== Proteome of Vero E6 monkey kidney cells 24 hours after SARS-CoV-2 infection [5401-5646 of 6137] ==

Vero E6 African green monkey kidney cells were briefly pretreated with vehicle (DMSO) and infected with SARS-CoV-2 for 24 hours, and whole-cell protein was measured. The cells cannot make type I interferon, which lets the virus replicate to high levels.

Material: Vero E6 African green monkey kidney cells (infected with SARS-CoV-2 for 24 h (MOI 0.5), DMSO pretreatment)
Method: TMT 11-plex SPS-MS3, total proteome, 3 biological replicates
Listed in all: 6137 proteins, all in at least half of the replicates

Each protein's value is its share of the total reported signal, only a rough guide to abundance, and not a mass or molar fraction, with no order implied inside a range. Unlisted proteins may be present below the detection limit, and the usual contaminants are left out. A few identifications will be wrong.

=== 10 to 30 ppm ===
{"gene": "A0A0D9QUH5", "description": "AAA+ ATPase domain-containing protein"}
{"gene": "A0A0D9R135", "description": "HIT-type domain-containing protein"}
{"gene": "A0A0D9R1D5", "description": "CDP-diacylglycerol--inositol 3-phosphatidyltransferase"}
{"gene": "A0A0D9R8B3", "description": "DNA (cytosine-5)-methyltransferase N-terminal domain-containing protein"}
{"gene": "A0A0D9RPG8", "description": "Protein FAN"}
{"gene": "A0A0D9RWJ9", "description": "BCAS3 domain-containing protein"}
{"gene": "A0A0D9S0J2", "description": "Hflx-type G domain-containing protein"}
{"gene": "A0A0D9S5T5", "description": "Myosin_tail_1 domain-containing protein"}
{"gene": "A0A0D9S9U1", "description": "Ribosomal_L7Ae domain-containing protein"}
{"gene": "A0A0D9SAT8", "description": "Coiled-coil_56 domain-containing protein"}
{"gene": "A0A0D9SB02", "description": "CA052 protein"}
{"gene": "ABAT", "description": "4-aminobutyrate aminotransferase"}
{"gene": "ABTB2", "description": "Ankyrin repeat and BTB domain containing 2"}
{"gene": "ACAD10", "description": "Acyl-CoA dehydrogenase family member 10"}
{"gene": "ACBD6", "description": "Acyl-CoA binding domain containing 6"}
{"gene": "ACE2", "description": "Angiotensin-converting enzyme"}
{"gene": "ACTR10", "description": "Actin related protein 10"}
{"gene": "AFAP1L1", "description": "Actin filament associated protein 1 like 1"}
{"gene": "AFF1", "description": "AF4/FMR2 family member 1"}
{"gene": "ANKS3", "description": "Ankyrin repeat and sterile alpha motif domain containing 3"}
{"gene": "AP1S1", "description": "AP complex subunit sigma"}
{"gene": "APBA3", "description": "Amyloid beta precursor protein binding family A member 3"}
{"gene": "ARHGAP31", "description": "Rho GTPase activating protein 31"}
{"gene": "ARV1", "description": "ARV1 homolog, fatty acid homeostasis modulator"}
{"gene": "ASCC2", "description": "Activating signal cointegrator 1 complex subunit 2"}
{"gene": "ATAD5", "description": "ATPase family AAA domain containing 5"}
{"gene": "ATP5MD", "description": "ATP synthase membrane subunit DAPIT"}
{"gene": "B3GLCT", "description": "Beta 3-glucosyltransferase"}
{"gene": "BBS7", "description": "Bardet-Biedl syndrome 7 protein homolog"}
{"gene": "BBS9", "description": "Bardet-Biedl syndrome 9"}
{"gene": "BLOC1S4", "description": "Biogenesis of lysosomal organelles complex 1 subunit 4"}
{"gene": "C12orf4", "description": "Chromosome 12 open reading frame 4"}
{"gene": "C2orf72", "description": "Chromosome 2 open reading frame 72"}
{"gene": "C2orf76", "description": "Chromosome 2 open reading frame 76"}
{"gene": "CACHD1", "description": "Cache domain containing 1"}
{"gene": "CAMKMT", "description": "Calmodulin-lysine N-methyltransferase"}
{"gene": "CARMIL1", "description": "Capping protein regulator and myosin 1 linker 1"}
{"gene": "CASP4", "description": "Caspase 4"}
{"gene": "CAV2", "description": "Caveolin"}
{"gene": "CDC34", "description": "Cell division cycle 34"}
{"gene": "CDK19", "description": "Cyclin dependent kinase 19"}
{"gene": "CDKN1B", "description": "Cyclin dependent kinase inhibitor 1B"}
{"gene": "CENPC", "description": "Centromere protein C"}
{"gene": "CEP290", "description": "Centrosomal protein 290"}
{"gene": "CHD6", "description": "Chromodomain helicase DNA binding protein 6"}
{"gene": "CHPF", "description": "Hexosyltransferase"}
{"gene": "CIAO2A", "description": "FeS_assembly_P domain-containing protein"}
{"gene": "CKAP2L", "description": "Cytoskeleton associated protein 2 like"}
{"gene": "CLEC3B", "description": "C-type lectin domain family 3 member B"}
{"gene": "COA1", "description": "Cytochrome c oxidase assembly factor 1 homolog"}
{"gene": "COG3", "description": "Component of oligomeric golgi complex 3"}
{"gene": "COG5", "description": "Component of oligomeric golgi complex 5"}
{"gene": "COMMD2", "description": "COMM domain containing 2"}
{"gene": "CPNE4", "description": "Copine 4"}
{"gene": "CSKMT", "description": "Citrate synthase lysine methyltransferase"}
{"gene": "CUEDC2", "description": "CUE domain containing 2"}
{"gene": "CYB5R4", "description": "Cytochrome b5 reductase 4"}
{"gene": "DCAF11", "description": "DDB1- and CUL4-associated factor 11"}
{"gene": "DCAF8", "description": "DDB1 and CUL4 associated factor 8"}
{"gene": "DHRS13", "description": "Dehydrogenase/reductase 13"}
{"gene": "DNAJA4", "description": "DnaJ heat shock protein family (Hsp40) member A4"}
{"gene": "DNAJC30", "description": "DnaJ heat shock protein family (Hsp40) member C30"}
{"gene": "DOCK2", "description": "Dedicator of cytokinesis 2"}
{"gene": "DPH1", "description": "2-(3-amino-3-carboxypropyl)histidine synthase subunit 1"}
{"gene": "ELFN2", "description": "Extracellular leucine rich repeat and fibronectin type III domain containing 2"}
{"gene": "ELL", "description": "Elongation factor for RNA polymerase II"}
{"gene": "ENTPD3", "description": "Ectonucleoside triphosphate diphosphohydrolase 3"}
{"gene": "FAM76B", "description": "Family with sequence similarity 76 member B"}
{"gene": "FBN1", "description": "Fibrillin 1"}
{"gene": "FCHSD1", "description": "FCH and double SH3 domains 1"}
{"gene": "FPGS", "description": "Folylpolyglutamate synthase"}
{"gene": "FRK", "description": "Tyrosine-protein kinase"}
{"gene": "GINM1", "description": "Glycoprotein integral membrane 1"}
{"gene": "GLYCTK", "description": "Glycerate kinase"}
{"gene": "GNA12", "description": "G protein subunit alpha 12"}
{"gene": "GNG12", "description": "Guanine nucleotide-binding protein subunit gamma"}
{"gene": "GUF1", "description": "Translation factor GUF1, mitochondrial"}
{"gene": "GZF1", "description": "GDNF inducible zinc finger protein 1"}
{"gene": "HAT1", "description": "Histone acetyltransferase type B catalytic subunit"}
{"gene": "HLA-E", "description": "Major histocompatibility complex, class I, E"}
{"gene": "HMG20B", "description": "High mobility group 20B"}
{"gene": "IGFBP6", "description": "Insulin like growth factor binding protein 6"}
{"gene": "IGFBP7", "description": "Insulin like growth factor binding protein 7"}
{"gene": "IL6ST", "description": "Interleukin 6 signal transducer"}
{"gene": "INPP5K", "description": "Inositol polyphosphate-5-phosphatase K"}
{"gene": "ITFG2", "description": "Integrin alpha FG-GAP repeat containing 2"}
{"gene": "ITPK1", "description": "Inositol-tetrakisphosphate 1-kinase"}
{"gene": "JCAD", "description": "Junctional cadherin 5 associated"}
{"gene": "KAT6B", "description": "Histone acetyltransferase"}
{"gene": "KEAP1", "description": "Kelch like ECH associated protein 1"}
{"gene": "KHNYN", "description": "KH and NYN domain containing"}
{"gene": "KIDINS220", "description": "Kinase D interacting substrate 220"}
{"gene": "KIF1A", "description": "Kinesin family member 1A"}
{"gene": "KIF20A", "description": "Kinesin-like protein"}
{"gene": "KIF27", "description": "Kinesin family member 27"}
{"gene": "KIFC3", "description": "Kinesin family member C3"}
{"gene": "KLHL11", "description": "Kelch like family member 11"}
{"gene": "KPNA6", "description": "Importin subunit alpha"}
{"gene": "KRT222", "description": "IF rod domain-containing protein"}
{"gene": "L2HGDH", "description": "L-2-hydroxyglutarate dehydrogenase"}
{"gene": "LOXL1", "description": "Lysyl oxidase like 1"}
{"gene": "LPGAT1", "description": "Lysophosphatidylglycerol acyltransferase 1"}
{"gene": "LPIN1", "description": "Lipin 1"}
{"gene": "LRCH1", "description": "Leucine rich repeats and calponin homology domain containing 1"}
{"gene": "LRRC14", "description": "Leucine rich repeat containing 14"}
{"gene": "LRRC20", "description": "Leucine rich repeat containing 20"}
{"gene": "LRRC8D", "description": "Leucine rich repeat containing 8 VRAC subunit D"}
{"gene": "MAN2C1", "description": "Mannosidase alpha class 2C member 1"}
{"gene": "MAP3K4", "description": "Mitogen-activated protein kinase kinase kinase 4"}
{"gene": "MAP4K2", "description": "Mitogen-activated protein kinase kinase kinase kinase 2"}
{"gene": "MED12", "description": "Mediator complex subunit 12"}
{"gene": "MED13L", "description": "Mediator of RNA polymerase II transcription subunit 13"}
{"gene": "MED7", "description": "Mediator of RNA polymerase II transcription subunit 7"}
{"gene": "MEN1", "description": "Menin 1"}
{"gene": "MEX3C", "description": "Mex-3 RNA binding family member C"}
{"gene": "MGA", "description": "MAX dimerization protein MGA"}
{"gene": "MGAT2", "description": "Mannosyl (alpha-1,6-)-glycoprotein beta-1,2-N-acetylglucosaminyltransferase"}
{"gene": "MITF", "description": "Melanocyte inducing transcription factor"}
{"gene": "MLF2", "description": "Myeloid leukemia factor 2"}
{"gene": "MSL2", "description": "MSL complex subunit 2"}
{"gene": "MSRA", "description": "Methionine sulfoxide reductase A"}
{"gene": "MTMR12", "description": "Myotubularin related protein 12"}
{"gene": "MTMR2", "description": "Myotubularin related protein 2"}
{"gene": "MTRR", "description": "5-methyltetrahydrofolate-homocysteine methyltransferase reductase"}
{"gene": "NADK2", "description": "NAD kinase 2, mitochondrial"}
{"gene": "NCAPH2", "description": "Non-SMC condensin II complex subunit H2"}
{"gene": "NCK2", "description": "Cytoplasmic protein"}
{"gene": "NHS", "description": "NHS actin remodeling regulator"}
{"gene": "NOTCH1", "description": "Notch receptor 1"}
{"gene": "NPAT", "description": "Nuclear protein, coactivator of histone transcription"}
{"gene": "NUP160", "description": "Nucleoporin 160"}
{"gene": "OXA1L", "description": "OXA1L mitochondrial inner membrane protein"}
{"gene": "PAFAH2", "description": "Platelet-activating factor acetylhydrolase"}
{"gene": "PASK", "description": "PAS domain containing serine/threonine kinase"}
{"gene": "PAWR", "description": "Pro-apoptotic WT1 regulator"}
{"gene": "PCSK5", "description": "Proprotein convertase subtilisin/kexin type 5"}
{"gene": "PDCD2", "description": "Programmed cell death 2"}
{"gene": "PDLIM2", "description": "PDZ and LIM domain 2"}
{"gene": "PDXP", "description": "Pyridoxal phosphatase"}
{"gene": "PEAR1", "description": "Platelet endothelial aggregation receptor 1"}
{"gene": "PFKFB3", "description": "6-phosphofructo-2-kinase/fructose-2,6-biphosphatase 3"}
{"gene": "PHC3", "description": "Polyhomeotic homolog 3"}
{"gene": "PHLPP1", "description": "PH domain and leucine rich repeat protein phosphatase 1"}
{"gene": "PIGK", "description": "GPI-anchor transamidase"}
{"gene": "PIK3R2", "description": "Phosphoinositide-3-kinase regulatory subunit 2"}
{"gene": "PIP5K1A", "description": "Phosphatidylinositol-4-phosphate 5-kinase type 1 alpha"}
{"gene": "PITPNM1", "description": "Phosphatidylinositol transfer protein membrane associated 1"}
{"gene": "PKIA", "description": "cAMP-dependent protein kinase inhibitor"}
{"gene": "PLSCR3", "description": "Phospholipid scramblase"}
{"gene": "PMP2", "description": "Peripheral myelin protein 2"}
{"gene": "POLE2", "description": "DNA polymerase epsilon subunit"}
{"gene": "PSD3", "description": "Pleckstrin and Sec7 domain containing 3"}
{"gene": "PSEN1", "description": "Presenilin 1"}
{"gene": "PTCD3", "description": "Pentatricopeptide repeat domain 3"}
{"gene": "QPCTL", "description": "Glutaminyl-peptide cyclotransferase like"}
{"gene": "R3HDM1", "description": "R3H domain containing 1"}
{"gene": "RAB19", "description": "RAB19, member RAS oncogene family"}
{"gene": "RABIF", "description": "RAB interacting factor"}
{"gene": "RADX", "description": "RPA1 related single stranded DNA binding protein, X-linked"}
{"gene": "RBM45", "description": "RNA binding motif protein 45"}
{"gene": "RCN3", "description": "Reticulocalbin 3"}
{"gene": "REL", "description": "REL proto-oncogene, NF-kB subunit"}
{"gene": "RERE", "description": "Arginine-glutamic acid dipeptide repeats"}
{"gene": "RFX5", "description": "Regulatory factor X5"}
{"gene": "RHOT1", "description": "Mitochondrial Rho GTPase"}
{"gene": "RNF135", "description": "Ring finger protein 135"}
{"gene": "RNF34", "description": "Ring finger protein 34"}
{"gene": "ROS1", "description": "Tyrosine-protein kinase receptor"}
{"gene": "RPAP2", "description": "RNA polymerase II associated protein 2"}
{"gene": "SACS", "description": "Sacsin molecular chaperone"}
{"gene": "SAMD4A", "description": "Sterile alpha motif domain containing 4A"}
{"gene": "SBF2", "description": "SET binding factor 2"}
{"gene": "SCAP", "description": "SREBF chaperone"}
{"gene": "SCYL3", "description": "SCY1 like pseudokinase 3"}
{"gene": "SEC24A", "description": "SEC24 homolog A, COPII coat complex component"}
{"gene": "SECISBP2", "description": "SECIS binding protein 2"}
{"gene": "SEPTIN6", "description": "Septin 6"}
{"gene": "SERINC3", "description": "Serine incorporator 3"}
{"gene": "SHPK", "description": "FGGY_N domain-containing protein"}
{"gene": "SLC25A20", "description": "Solute carrier family 25 member 20"}
{"gene": "SLC26A2", "description": "Sulfate transporter"}
{"gene": "SLC39A6", "description": "Solute carrier family 39 member 6"}
{"gene": "SLC7A11", "description": "Solute carrier family 7 member 11"}
{"gene": "SOGA1", "description": "Suppressor of glucose, autophagy associated 1"}
{"gene": "SQSTM1", "description": "Sequestosome 1"}
{"gene": "SRSF10", "description": "Serine and arginine rich splicing factor 10"}
{"gene": "STEAP3", "description": "STEAP3 metalloreductase"}
{"gene": "STK24", "description": "Serine/threonine kinase 24"}
{"gene": "STK39", "description": "Serine/threonine kinase 39"}
{"gene": "STXBP4", "description": "Syntaxin binding protein 4"}
{"gene": "SYNC", "description": "Syncoilin, intermediate filament protein"}
{"gene": "SYNE1", "description": "Spectrin repeat containing nuclear envelope protein 1"}
{"gene": "TAB1", "description": "TGF-beta activated kinase 1 (MAP3K7) binding protein 1"}
{"gene": "TAB2", "description": "TGF-beta activated kinase 1 (MAP3K7) binding protein 2"}
{"gene": "TAF3", "description": "TATA-box binding protein associated factor 3"}
{"gene": "TANC2", "description": "Tetratricopeptide repeat, ankyrin repeat and coiled-coil containing 2"}
{"gene": "TBC1D23", "description": "TBC1 domain family member 23"}
{"gene": "TBCEL", "description": "Ubiquitin-like domain-containing protein"}
{"gene": "TCEAL1", "description": "Transcription elongation factor A like 1"}
{"gene": "TCF20", "description": "Transcription factor 20"}
{"gene": "TCF3", "description": "Transcription factor 3"}
{"gene": "TEC", "description": "Tyrosine-protein kinase"}
{"gene": "TGFBRAP1", "description": "Transforming growth factor beta receptor associated protein 1"}
{"gene": "THADA", "description": "THADA armadillo repeat containing"}
{"gene": "THNSL2", "description": "Threonine synthase like 2"}
{"gene": "TJP2", "description": "Tight junction protein 2"}
{"gene": "TMCO6", "description": "Transmembrane and coiled-coil domains 6"}
{"gene": "TMEM33", "description": "Transmembrane protein 33"}
{"gene": "TMEM63B", "description": "Transmembrane protein 63B"}
{"gene": "TNFRSF10B", "description": "TNF receptor superfamily member 10b"}
{"gene": "TPP1", "description": "Tripeptidyl peptidase 1"}
{"gene": "TRAF3", "description": "TNF receptor-associated factor"}
{"gene": "TRDMT1", "description": "tRNA aspartic acid methyltransferase 1"}
{"gene": "TRIM14", "description": "Tripartite motif containing 14"}
{"gene": "TRIM37", "description": "Tripartite motif containing 37"}
{"gene": "TRIM56", "description": "Tripartite motif containing 56"}
{"gene": "TRPM4", "description": "Transient receptor potential cation channel subfamily M member 4"}
{"gene": "TTL", "description": "Tubulin tyrosine ligase"}
{"gene": "TUBB4A", "description": "Tubulin beta chain"}
{"gene": "TUBE1", "description": "Tubulin epsilon 1"}
{"gene": "UBA7", "description": "Ubiquitin like modifier activating enzyme 7"}
{"gene": "UBAC1", "description": "UBA domain containing 1"}
{"gene": "UBAC2", "description": "UBA domain containing 2"}
{"gene": "UBE2L6", "description": "Ubiquitin conjugating enzyme E2 L6"}
{"gene": "UCK1", "description": "Uridine-cytidine kinase"}
{"gene": "URI1", "description": "URI1 prefoldin like chaperone"}
{"gene": "VAMP3", "description": "Vesicle associated membrane protein 3"}
{"gene": "VEZT", "description": "Vezatin, adherens junctions transmembrane protein"}
{"gene": "VRK2", "description": "VRK serine/threonine kinase 2"}
{"gene": "WBP4", "description": "WW domain binding protein 4"}
{"gene": "WDR13", "description": "WD repeat domain 13"}
{"gene": "WDR53", "description": "WD repeat domain 53"}
{"gene": "WWP1", "description": "WW domain containing E3 ubiquitin protein ligase 1"}
{"gene": "WWTR1", "description": "WW domain containing transcription regulator 1"}
{"gene": "ZBTB10", "description": "Zinc finger and BTB domain containing 10"}
{"gene": "ZBTB7A", "description": "Zinc finger and BTB domain containing 7A"}
{"gene": "ZCRB1", "description": "Zinc finger CCHC-type and RNA binding motif containing 1"}
{"gene": "ZDHHC20", "description": "Palmitoyltransferase"}
{"gene": "ZFAND2B", "description": "Zinc finger AN1-type containing 2B"}
{"gene": "ZMIZ2", "description": "Zinc finger MIZ-type containing 2"}
{"gene": "ZNF148", "description": "Zinc finger protein 148"}
{"gene": "ZNF280D", "description": "C2H2-type domain-containing protein"}
{"gene": "ZNF292", "description": "Zinc finger protein 292"}
{"gene": "ZNF48", "description": "Zinc finger protein 48"}
{"gene": "ZNF618", "description": "Zinc finger protein 618"}
{"gene": "ZNF644", "description": "Zinc finger protein 644"}